== Akap4, A-kinase anchor protein 4 in Mus musculus ==

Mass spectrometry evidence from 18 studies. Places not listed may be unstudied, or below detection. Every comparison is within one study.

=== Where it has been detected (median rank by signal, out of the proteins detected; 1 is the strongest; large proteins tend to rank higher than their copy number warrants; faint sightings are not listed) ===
- testis | rank 48 of 4400 (6 studies, 7 to 68)
- sperm | rank 230 of 4200 (3 studies, 5 to 640)
- late 1-cell embryo | rank 1900 of 5200 (2 studies, 1200 to 2600)
- epididymal white adipose tissue | rank 2600 of 5900 (2 studies, 1300 to 3900)
- round spermatids | rank 2900 of 6100 (2 studies, 1500 to 4300)
- spermatocytes | rank 3100 of 7000 (1 study)

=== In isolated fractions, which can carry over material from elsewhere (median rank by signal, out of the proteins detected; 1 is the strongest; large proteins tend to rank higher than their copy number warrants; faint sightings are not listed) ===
- testis, 80S ribosomes | rank 230 of 1400 (1 study)

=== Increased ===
- round spermatids vs late diplotene spermatocytes [sorted male germ cells from mouse testis]: 24-fold (n=3)
- early pachytene vs zygotene spermatocytes [sorted male germ cells from mouse testis]: 4.5-fold (n=3)

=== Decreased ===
- Tmem232 knockout vs wild type [sperm from the cauda epididymis of 8-week-old male mice]: 2.2-fold (n=3)
- zygotene vs leptotene spermatocytes [sorted male germ cells from mouse testis]: 8.7-fold (n=3)
- Mov10l1 conditional knockout vs littermate control [testes of adult mice]: 58-fold (n=5)
- NHWD870 (4 mg/kg, 3 weeks) vs untreated [testis of six-week-old male C57 mice]: 2.1-fold (n=3)